# ADP-ribosylation factor-like protein 1 (ARL1), Homo sapiens (entries 1 to 294 of 882)

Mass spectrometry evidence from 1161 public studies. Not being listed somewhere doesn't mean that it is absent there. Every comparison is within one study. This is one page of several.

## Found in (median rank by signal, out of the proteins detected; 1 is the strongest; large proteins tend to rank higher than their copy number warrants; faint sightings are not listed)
- metastatic pancreatic ductal adenocarcinoma tumor [rank 230 of 7000 (1 study)]
- 451Lu cells [rank 210 of 4000 (1 study)]
- prostate cancer organoids [rank 380 of 7100 (1 study)]
- MDA-MB-415 cells [rank 340 of 4000 (1 study)]
- QH cells [rank 340 of 3500 (1 study)]
- low-grade serous ovarian cancer cells [rank 350 of 3400 (1 study)]
- jejunal enterocytes [rank 540 of 6200 (1 study)]
- hepatic progenitor cells [rank 410 of 3400 (1 study)]
- colorectal cancer organoids [rank 540 of 4600 (4 studies, 350 to 2200)]
- skin organoid epidermis [rank 680 of 7100 (1 study)]
- sperm [rank 520 of 4000 (7 studies, 160 to 1500)]
- colon goblet cells [rank 680 of 6800 (1 study)]
- semen [rank 350 of 1800 (1 study)]
- pancreatic stroma [rank 610 of 5300 (1 study)]
- HMy2.C1R cells [rank 740 of 7700 (1 study)]
- KM12C cells [rank 700 of 6800 (1 study)]
- COR-L24 cells [rank 800 of 8500 (1 study)]
- jejunal enteroids [rank 720 of 6700 (1 study)]
- organotypic epidermis [rank 730 of 6700 (1 study)]
- intestinal epithelial cell monolayers [rank 660 of 5500 (1 study)]
- iPSC-derived endothelial cells [rank 750 of 6700 (1 study)]
- SW1463 cells [rank 850 of 8600 (1 study)]
- jejunal mucosa [rank 740 of 6400 (1 study)]
- placenta barrier model [rank 780 of 7000 (1 study)]
- microglia [rank 810 of 7200 (1 study)]
- SK-MEL-2 cells [rank 830 of 6600 (1 study)]
- hepatocyte-like cells [rank 590 of 3300 (1 study)]
- HT-29 cells [rank 900 of 7500 (5 studies, 530 to 2000)]
- limbal epithelial stem cells [rank 670 of 4100 (1 study)]
- KM12SM cells [rank 880 of 6700 (1 study)]
- EA.hy926 cells [rank 1000 of 7900 (2 studies, 400 to 1600)]
- MNT-1 cells [rank 870 of 5800 (2 studies, 460 to 1300)]
- germinal vesicle oocytes [rank 910 of 6000 (1 study)]
- dentate gyrus [rank 820 of 4900 (1 study)]
- dermal fibroblasts [rank 890 of 5700 (9 studies, middle half 770 to 1500)]
- retinal pigment epithelium [rank 1000 of 7100 (1 study)]
- pancreatic cancer cells [rank 1000 of 7000 (2 studies, 530 to 1500)]
- C3A cells [rank 730 of 3400 (1 study)]
- patient-derived tumoroids [rank 1000 of 6600 (1 study)]
- 2-cell embryo [rank 970 of 6100 (1 study)]
- N/TERT-1 keratinocytes [rank 1000 of 6900 (1 study)]
- telencephalic organoids [rank 960 of 5900 (1 study)]
- LPS141 cells [rank 1000 of 6600 (1 study)]
- BLM cells [rank 1100 of 7700 (1 study)]
- cultured cancer cells [rank 1200 of 8300 (1 study)]
- exocrine pancreas [rank 980 of 5800 (2 studies, 920 to 1000)]
- rectal cancer [rank 820 of 4000 (1 study)]
- HFFF-TERT fibroblasts (Homo sapiens with human cytomegalovirus) [rank 980 of 5800 (1 study)]
- ChiPS4 cells [rank 800 of 3900 (1 study)]
- trophectoderm-like cells [rank 1200 of 8600 (1 study)]
- AC16 cells [rank 1100 of 6500 (2 studies, 1000 to 1100)]
- NCI-H23 cells [rank 970 of 5400 (2 studies, 950 to 990)]
- enteroids [rank 1100 of 6300 (1 study)]
- T-REx-293 cells [rank 1100 of 7100 (2 studies, 870 to 1400)]
- HCT-15 cells [rank 980 of 5400 (1 study)]
- RERF-LC-KJ cells [rank 790 of 3300 (1 study)]
- adipose-derived stem cells [rank 770 of 3100 (1 study)]
- SU.86.86 cells [rank 1200 of 7900 (1 study)]
- hepatic stellate cells [rank 1100 of 6400 (1 study)]
- NT2 cells [rank 1100 of 6100 (2 studies, 860 to 1300)]
- TT cells [rank 1300 of 8100 (1 study)]
- gastric tumor tissue [rank 550 of 1500 (1 study)]
- dermal lymphatic endothelial cells [rank 980 of 4600 (1 study)]
- colorectal tumor [rank 1000 of 5100 (4 studies, 690 to 1900)]
- T47D cells [rank 940 of 4300 (8 studies, middle half 810 to 1900)]
- BJ fibroblasts [rank 720 of 2500 (1 study)]
- LNCaP cells [rank 1100 of 6100 (6 studies, 510 to 2300)]
- HCC1937 cells [rank 930 of 4100 (1 study)]
- colon cancer cells [rank 1200 of 6100 (1 study)]
- pancreas [rank 1000 of 4500 (5 studies, 680 to 1100)]
- VCaP cells [rank 1200 of 6300 (2 studies, 760 to 1600)]
- intestinal organoid monolayers (Homo sapiens with microbial community) [rank 1200 of 6300 (1 study)]
- iPSC-derived cardiomyocyte differentiation culture [rank 980 of 4400 (1 study)]
- A431 cells [rank 1200 of 6200 (4 studies, 1000 to 1500)]
- articular chondrocytes [rank 1300 of 7200 (1 study)]
- iPSC-derived microglia [rank 1000 of 4800 (4 studies, 600 to 1700)]
- cardiac endothelial cells [rank 1400 of 8400 (1 study)]
- skin fibroblasts [rank 1000 of 4400 (7 studies, 410 to 5600)]
- Huh1 cells [rank 1200 of 5900 (2 studies, 790 to 1500)]
- OVCAR-3 cells [rank 1400 of 8700 (2 studies, 680 to 2200)]
- umbilical vein endothelial cells [rank 1100 of 5600 (4 studies, 860 to 1500)]
- HepG2 cells [rank 1200 of 6200 (19 studies, middle half 1100 to 1600)]
- HFF-1 cells [rank 1000 of 4700 (4 studies, 270 to 1400)]
- HUVEC [rank 1200 of 6300 (6 studies, 910 to 1700)]
- SK-MEL-147 cells [rank 1400 of 8000 (1 study)]
- bone marrow mesenchymal progenitor cells [rank 900 of 3500 (1 study)]
- liver metastasis [rank 1300 of 7000 (1 study)]
- gingival fibroblasts (Homo sapiens with Human alphaherpesvirus 1) [rank 1100 of 5200 (1 study)]
- meibomian gland carcinoma cells [rank 940 of 3800 (1 study)]
- A375R cells [rank 1200 of 5600 (1 study)]
- cultured adipocytes [rank 1200 of 6000 (1 study)]
- PC-3 and PC-3M cells [rank 800 of 2600 (1 study)]
- transplanted colon organoids [rank 1100 of 4700 (1 study)]
- prostate cancer cells [rank 1400 of 8400 (2 studies, 1200 to 1700)]
- induced hepatocytes [rank 1200 of 5900 (1 study)]
- Calu-3 cells [rank 1300 of 7400 (2 studies, 940 to 1800)]
- fibroblasts [rank 1200 of 5700 (6 studies, 510 to 3400)]
- mammary xenograft tumor (Homo sapiens with Mus musculus) [rank 1400 of 8100 (1 study)]
- IMR-90 cells [rank 1400 of 7500 (1 study)]
- DKFZ-BT40 cells [rank 1200 of 5600 (1 study)]
- Panc 10.05 cells [rank 1200 of 5500 (1 study)]
- ES-2 cells [rank 1100 of 4800 (1 study)]
- HEL cells [rank 1200 of 5500 (1 study)]
- BT-20 cells [rank 1200 of 6000 (2 studies, 520 to 2000)]
- pluripotent stem cells [rank 1200 of 5600 (1 study)]
- ARPE-19 cells [rank 1300 of 6600 (2 studies, 930 to 1700)]
- liver sinusoidal endothelial cells [rank 1300 of 6800 (1 study)]
- esophageal epithelium [rank 800 of 2500 (1 study)]
- NCI-H2030 cells [rank 1200 of 5600 (2 studies, 1100 to 1300)]
- MRC-5 cells [rank 960 of 3500 (1 study)]
- RPE1 cells [rank 1100 of 4600 (3 studies, 810 to 1400)]
- Tig120 fibroblasts [rank 960 of 3500 (1 study)]
- myotubes [rank 990 of 3700 (2 studies, 970 to 1000)]
- H441 cells [rank 1400 of 7600 (3 studies, 740 to 2100)]
- olfactory neuroepithelial cells [rank 880 of 2900 (1 study)]
- TIG-3 cells [rank 1300 of 6700 (1 study)]
- Huh7 cells (Homo sapiens with Dengue virus) [rank 700 of 1800 (1 study)]
- paraganglioma [rank 990 of 3500 (1 study)]
- Calu-3 cells (Homo sapiens with Severe acute respiratory syndrome coronavirus 2) [rank 1500 of 7400 (4 studies, 930 to 2200)]
- HCCLM3 cells [rank 1300 of 5800 (1 study)]
- aortic endothelial cells [rank 1300 of 6100 (2 studies, 1100 to 1500)]
- LS180 cells [rank 1800 of 11000 (1 study)]
- liver endothelial cells [rank 1600 of 8400 (1 study)]
- LS1034 cells [rank 1500 of 7900 (1 study)]
- HPNE cells [rank 1200 of 4900 (1 study)]
- Ewing sarcoma xenograft tumors (Homo sapiens with Mus musculus) [rank 1300 of 5600 (1 study)]
- T24 cells [rank 1300 of 5700 (3 studies, 870 to 1900)]
- HepAD38 cells [rank 1100 of 4400 (1 study)]
- pancreatic cancer cell lines [rank 1000 of 3500 (1 study)]
- MCF7-TR cells [rank 970 of 3100 (1 study)]
- NUGC-4 cells [rank 840 of 2300 (1 study)]
- HFF-1 cells (Homo sapiens with Human betaherpesvirus 5) [rank 1200 of 5100 (1 study)]
- SCC-25 cells [rank 990 of 3300 (1 study)]
- cytotrophoblast progenitor cells [rank 940 of 2900 (1 study)]
- KYSE-270 cells [rank 1600 of 8300 (1 study)]
- KURAMOCHI cells [rank 1200 of 5100 (1 study)]
- OVSAHO cells [rank 1200 of 5000 (1 study)]
- induced pluripotent stem cells [rank 1500 of 7300 (17 studies, middle half 1300 to 2100)]
- JHOC-5 cells [rank 1500 of 6900 (2 studies, 980 to 1900)]
- olfactory mucosa [rank 1000 of 3300 (1 study)]
- ABC-1 cells [rank 1000 of 3300 (1 study)]
- IGROV1 cells [rank 1300 of 5200 (1 study)]
- astrocytes [rank 1200 of 4800 (2 studies, 1100 to 1400)]
- pancreatic tumor epithelium [rank 1000 of 3200 (1 study)]
- neuroepithelial stem cells [rank 1000 of 3200 (1 study)]
- appendix [rank 800 of 2000 (1 study)]
- brain endothelial cells [rank 1700 of 8500 (1 study)]
- ovarian tumor [rank 1500 of 7300 (3 studies, 1300 to 3700)]
- MCF-7 cells [rank 1200 of 4600 (28 studies, middle half 810 to 1800)]
- amniotic fluid cells [rank 940 of 2700 (1 study)]
- DU145 cells [rank 1400 of 6200 (2 studies, 670 to 2200)]
- A549 cells (Homo sapiens with Human adenovirus C serotype 5) [rank 1400 of 5600 (1 study)]
- A549 cells (Homo sapiens with Influenza B virus) [rank 1300 of 5300 (1 study)]
- circulating osteoprogenitor cells [rank 970 of 2900 (1 study)]
- pancreatic tumor [rank 1600 of 7600 (3 studies, 1600 to 3400)]
- CaOV3 cells [rank 1300 of 5000 (1 study)]
- MV4-11 cells [rank 1500 of 6700 (5 studies, 880 to 4300)]
- craniopharyngioma [rank 1100 of 3600 (1 study)]
- OE33 cells [rank 1200 of 4600 (2 studies, 600 to 1900)]
- BE(2)-C cells [rank 1400 of 5400 (2 studies, 1300 to 1400)]
- HEK293A cells [rank 1200 of 4400 (1 study)]
- colon mucosa [rank 1100 of 3700 (4 studies, 1000 to 2500)]
- pheochromocytoma cells [rank 1100 of 3600 (1 study)]
- cancer-associated fibroblasts [rank 1500 of 6700 (2 studies, 1100 to 2000)]
- Purkinje cells [rank 1100 of 3400 (1 study)]
- PNT1A cells [rank 1400 of 5300 (1 study)]
- SCaBER cells [rank 1400 of 5400 (1 study)]
- iPSC-derived cardiomyocytes [rank 1500 of 6000 (7 studies, 1200 to 2500)]
- HEK293 Flp-In cells [rank 1700 of 8400 (1 study)]
- SaOS-2 cells [rank 1600 of 7000 (1 study)]
- menstrual blood-derived mesenchymal stem cells [rank 690 of 1300 (1 study)]
- granulosa cells [rank 1200 of 4000 (4 studies, 830 to 1800)]
- lentoid bodies [rank 1800 of 8700 (1 study)]
- cardiac fibroblasts [rank 1100 of 3200 (2 studies)]
- HT-1080 cells [rank 1400 of 5000 (5 studies, 1100 to 3000)]
- HEK293 cells [rank 1500 of 6000 (44 studies, middle half 1200 to 2000)]
- BxPC-3 cells [rank 1100 of 3400 (2 studies)]
- urinary bladder [rank 1300 of 4600 (1 study)]
- iPSC-derived midbrain dopaminergic neurons [rank 1600 of 6800 (2 studies, 1500 to 1700)]
- LN-229 cells [rank 1000 of 2900 (1 study)]
- coronary artery endothelial cells [rank 1300 of 4700 (3 studies, 830 to 2300)]
- NIH:OVCAR-3 cells [rank 1400 of 4900 (1 study)]
- HPAF-II cells [rank 1200 of 3800 (2 studies, 830 to 1600)]
- BEAS-2B cells [rank 1400 of 5100 (2 studies, 1100 to 1700)]
- Patu-T cells [rank 1000 of 2800 (1 study)]
- blood outgrowth endothelial cells [rank 1800 of 8300 (1 study)]
- CD8+ CAR-T cells [rank 1600 of 6400 (1 study)]
- midbrain organoids [rank 990 of 2500 (1 study)]
- lymphoma cell lines [rank 1900 of 9100 (1 study)]
- MEG-01 cells [rank 1700 of 7300 (2 studies, 1400 to 2000)]
- U-87 MG cells [rank 1800 of 7900 (2 studies, 1300 to 2200)]
- proximal tubular epithelial cells [rank 1600 of 6400 (1 study)]
- SNU-387 cells [rank 1600 of 6300 (2 studies, 1300 to 1900)]
- bile duct [rank 1400 of 4600 (1 study)]
- HMEC-1 cells [rank 1200 of 3300 (1 study)]
- colorectal adenoma [rank 1400 of 5200 (2 studies, 1300 to 1600)]
- MKN45 cells [rank 990 of 2400 (1 study)]
- Panc-1 cells [rank 1600 of 6600 (5 studies, 1300 to 3300)]
- cholangiocytes [rank 1800 of 7500 (1 study)]
- LM3 cells [rank 1500 of 5300 (1 study)]
- left ventricle [rank 1600 of 6200 (3 studies, 1500 to 3200)]
- glioma stem cells [rank 1700 of 7000 (3 studies, 1100 to 2800)]
- hepatocytes [rank 1300 of 3800 (6 studies, 1100 to 1600)]
- 22Rv1 cells [rank 1500 of 5600 (6 studies, 730 to 1900)]
- Huh7 xenograft tumor (Homo sapiens with Mus musculus) [rank 1400 of 4400 (1 study)]
- bone marrow mesenchymal stromal cells [rank 1400 of 4800 (2 studies, 1300 to 1600)]
- GAMG cells [rank 1700 of 7000 (2 studies, 1200 to 2200)]
- A375 cells [rank 1600 of 5900 (14 studies, middle half 1300 to 2300)]
- Caki-1 cells [rank 960 of 2200 (3 studies, 200 to 1200)]
- BT-474 cells [rank 1500 of 5600 (3 studies, 890 to 2000)]
- ileal surface epithelium [rank 670 of 1100 (1 study)]
- OV81.2 cells [rank 1700 of 7200 (1 study)]
- Ewing sarcoma cells [rank 1800 of 7300 (1 study)]
- kidney organoids [rank 1300 of 4200 (1 study)]
- MelJuSo cells [rank 1500 of 5000 (2 studies)]
- Capan-2 cells [rank 1200 of 3600 (2 studies, 1100 to 1300)]
- adipocytes [rank 1300 of 3700 (2 studies)]
- GP2d cells [rank 1600 of 6200 (1 study)]
- bone marrow stromal stem cells [rank 1300 of 3700 (1 study)]
- CD8+ T cells [rank 1100 of 2900 (1 study)]
- MCF10A cells [rank 1700 of 6300 (7 studies, 990 to 3300)]
- macrophages [rank 1300 of 3600 (2 studies, 1100 to 1400)]
- AsPC-1 cells [rank 1300 of 4000 (3 studies, 970 to 1400)]
- MIA PaCa-2 cells [rank 1500 of 5200 (9 studies, middle half 1300 to 2400)]
- NCH82 cells [rank 1100 of 2600 (1 study)]
- iPSC-derived cardiac cells [rank 1800 of 6800 (1 study)]
- monocyte-derived macrophages [rank 1600 of 5700 (7 studies, 1200 to 2100)]
- HPAC cells [rank 1400 of 4100 (2 studies, 1300 to 1500)]
- differentiated neurons [rank 1200 of 3200 (1 study)]
- THP-1 macrophages [rank 1500 of 4800 (8 studies, middle half 930 to 2000)]
- pancreatic islets [rank 1600 of 5200 (2 studies, 950 to 2100)]
- hepatocyte spheroids [rank 1200 of 3200 (3 studies, 1200 to 1400)]
- lung endothelial cells [rank 2000 of 8500 (1 study)]
- Huh7 cells (Homo sapiens with SARS coronavirus) [rank 1700 of 6500 (1 study)]
- NT2-D1 cells [rank 1500 of 4800 (1 study)]
- PEO1 cells [rank 1700 of 6300 (1 study)]
- thoracic aorta [rank 1800 of 6800 (1 study)]
- skin [rank 1300 of 3400 (10 studies, middle half 1000 to 2000)]
- hTERT-BJ-5ta fibroblasts [rank 1000 of 2300 (1 study)]
- SW620 cells [rank 1800 of 6700 (4 studies, 1100 to 2600)]
- cardiac microtissue [rank 1300 of 3300 (1 study)]
- PC-3 cells [rank 1700 of 5800 (10 studies, middle half 1300 to 1700)]
- SK-OV-3 cells [rank 1500 of 4800 (3 studies, 1300 to 1600)]
- triple-negative breast cancer cells [rank 1000 of 2300 (1 study)]
- myospheres [rank 1100 of 2500 (1 study)]
- C-28/I2 cells [rank 1400 of 3800 (1 study)]
- teratoma [rank 1300 of 3400 (1 study)]
- H4 neuroglioma cells [rank 1300 of 3500 (1 study)]
- 1321N1 cells [rank 2300 of 11000 (1 study)]
- glioblastoma stem cells [rank 1200 of 2900 (2 studies, 890 to 1500)]
- UMRC-2 cells [rank 1100 of 2400 (1 study)]
- SK-HEP-1 cells [rank 1300 of 3600 (1 study)]
- ileum [rank 1300 of 3500 (1 study)]
- KM12 cells [rank 1600 of 5500 (2 studies, 850 to 2500)]
- RT-112 cells [rank 1100 of 2600 (1 study)]
- A2780 cells [rank 1900 of 7300 (3 studies, 1200 to 2200)]
- PSN1 cells [rank 2100 of 8900 (1 study)]
- NCI-H1975 cells [rank 1700 of 5500 (2 studies, 1600 to 1700)]
- colon [rank 1500 of 4300 (7 studies, 1000 to 3000)]
- Huh7 cells [rank 1900 of 7200 (11 studies, middle half 1200 to 2800)]
- HEK293T cells [rank 1700 of 5700 (35 studies, middle half 1200 to 2600)]
- myoblasts [rank 1300 of 3400 (1 study)]
- stem cell-derived cardiomyocyte aggregates [rank 1400 of 4000 (1 study)]
- N/TERT keratinocytes [rank 1500 of 4700 (1 study)]
- kidney endothelial cells [rank 2100 of 8500 (1 study)]
- brainstem [rank 1400 of 4000 (1 study)]
- colon organoids [rank 1300 of 3300 (3 studies, 1300 to 1900)]
- H4 cells [rank 1600 of 5100 (1 study)]
- induced neurons [rank 1900 of 7000 (4 studies, 1600 to 3900)]
- amnion [rank 1000 of 2100 (1 study)]
- glioblastoma cells [rank 1600 of 5000 (6 studies, 1200 to 2400)]
- SK-N-BE(2)-C cells [rank 1600 of 4700 (1 study)]
- HAP1 cells [rank 1900 of 7000 (12 studies, middle half 1400 to 2600)]
- RD cells [rank 2000 of 7700 (2 studies, 1200 to 2900)]
- ACHN cells [rank 1400 of 3400 (1 study)]
- keratinocytes [rank 1500 of 4200 (5 studies, 870 to 2000)]
- Caki-2 cells [rank 1300 of 3300 (1 study)]
- carotid atherosclerotic plaque [rank 1500 of 4400 (1 study)]
- pancreatic stellate cells [rank 1500 of 4200 (1 study)]
- HEK293T cells (Homo sapiens with Severe acute respiratory syndrome coronavirus 2) [rank 1700 of 5200 (1 study)]
- RPMI-8226 cells [rank 1800 of 6200 (2 studies, 890 to 2800)]
- SeAx cells [rank 1400 of 3500 (1 study)]
- fibroblasts (Homo sapiens with Human betaherpesvirus 5) [rank 1900 of 6900 (1 study)]
- MDA-MB-468 cells [rank 1700 of 5600 (5 studies, 1300 to 2800)]
- bronchoalveolar lavage fluid [rank 1600 of 4600 (1 study)]
- A549 cells (Homo sapiens with Influenza A virus) [rank 2000 of 7100 (4 studies, 1300 to 4600)]
- MM.1S cells [rank 1900 of 6800 (5 studies, 1100 to 2600)]
- Huh7 cells (Homo sapiens with Zika virus) [rank 1000 of 1800 (1 study)]
- OE19 cells [rank 1300 of 3200 (1 study)]
- ECRF24 cells [rank 1300 of 3300 (1 study)]
- osteoblasts [rank 2000 of 7100 (1 study)]
- neural progenitor cells [rank 2000 of 7300 (3 studies, 1800 to 4100)]
- CuFi-5 cells [rank 1400 of 3700 (1 study)]
- myoblasts (Homo sapiens with Zika virus) [rank 1400 of 3300 (1 study)]